Drosophila melanogaster Indy Protein I'm not dead yet

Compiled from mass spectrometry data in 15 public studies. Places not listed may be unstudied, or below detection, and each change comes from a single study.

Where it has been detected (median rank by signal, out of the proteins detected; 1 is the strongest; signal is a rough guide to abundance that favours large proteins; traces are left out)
• whole body | #1200 of 3100 (3 studies, 900 to 1900)
• head | #1400 of 4600 (4 studies, 630 to 2700)
• flight muscle | #1200 of 2200 (1 study)
• larva | #2000 of 5100 (2 studies, 950 to 3000)
• prepupa | #3000 of 6900 (1 study)
• testis | #3300 of 5700 (1 study)

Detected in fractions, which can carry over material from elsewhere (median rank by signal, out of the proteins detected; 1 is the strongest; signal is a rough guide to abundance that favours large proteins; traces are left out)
• L2-4 cells, membranes | #860 of 3900 (1 study)
• L2-4 cells, soluble nuclear extract | #1100 of 3800 (1 study)

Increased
• heterozygous atg2 mutation vs mtDNA mutator alone — whole third instar Drosophila melanogaster larvae — 1.5x (n=4)
• heterozygous tim14 mutation vs mtDNA mutator alone — whole third instar Drosophila melanogaster larvae — 1.5x (n=4)

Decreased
• P. entomophila infection (16 h) vs uninfected — dissected guts of adult female Drosophila melanogaster — 2x (n=5)
• 0 h RPF vs -4 h RPF — midguts of w1118 Drosophila melanogaster animals — 1.8x (n=4)
• Fl(2)d knockdown vs lacZ control knockdown — Drosophila S2R+ cells — 1.7x (n=4)
• germ-free vs conventionally reared — whole Drosophila melanogaster flies — 1.8x (n=3)

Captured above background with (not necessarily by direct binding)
• cytosolic V5-TurboID vs lacZ without TurboID — NeutrAvidin pull-downs of biotinylated proteins from fat body of Drosophila melanogaster larvae 6 h after wing imaginal disc ablation — 40x (n=3)
• cytosolic V5-TurboID vs lacZ without TurboID — NeutrAvidin pull-downs of biotinylated proteins from fat body of Drosophila melanogaster larvae 0 h after wing imaginal disc ablation — 40x (n=3)